# Aqp7 (Aquaporin-7) in Rattus norvegicus

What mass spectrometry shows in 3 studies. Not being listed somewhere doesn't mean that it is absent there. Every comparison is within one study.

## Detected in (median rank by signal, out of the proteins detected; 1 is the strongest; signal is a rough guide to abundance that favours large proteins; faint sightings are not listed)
- spermatids — no. 1800 of 4200 (1 study)
- spermatocytes — no. 2000 of 4300 (1 study)
- testis — no. 3600 of 5600 (1 study)

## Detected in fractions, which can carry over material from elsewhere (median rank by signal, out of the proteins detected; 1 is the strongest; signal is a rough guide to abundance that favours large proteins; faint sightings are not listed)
- spermatids, manchette — no. 170 of 1700 (1 study)